Bos taurus NDUFA12 NADH dehydrogenase [ubiquinone] 1 alpha subcomplex subunit 12 [O97725]

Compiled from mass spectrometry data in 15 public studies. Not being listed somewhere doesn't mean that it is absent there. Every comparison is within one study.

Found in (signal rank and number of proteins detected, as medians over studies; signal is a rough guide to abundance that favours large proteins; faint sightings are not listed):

• sperm [#390 of 1700 (3 studies, 280 to 520)]
• granulosa cells [#760 of 4100 (1 study)]
• kidney [#880 of 5200 (1 study)]
• longissimus thoracis muscle [#350 of 600 (1 study)]
• myoblasts [#1200 of 4800 (1 study)]
• cerebral cortex [#760 of 1200 (1 study)]
• anterior pituitary [#1500 of 3800 (1 study)]
• rumen epithelium [#1600 of 3000 (1 study)]
• arcuate nucleus [#1900 of 4300 (1 study)]
• MDBK cells [#1900 of 3100 (1 study)]
• MDBK cells (Bos taurus with Caprine alphaherpesvirus 1) [#1900 of 3100 (1 study)]
• testis [#2900 of 4400 (1 study)]

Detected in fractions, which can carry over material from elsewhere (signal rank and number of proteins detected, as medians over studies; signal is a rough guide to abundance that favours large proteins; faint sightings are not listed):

• heart, mitochondria [#110 of 3500 (1 study)]
• rod outer segments, membranes [#600 of 2900 (1 study)]

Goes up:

• primary bovine myoblast lines derived from skeletal muscle and expanded in culture | conventional differentiation medium vs undifferentiated myoblasts in myoblast medium | 1.5× (n=2)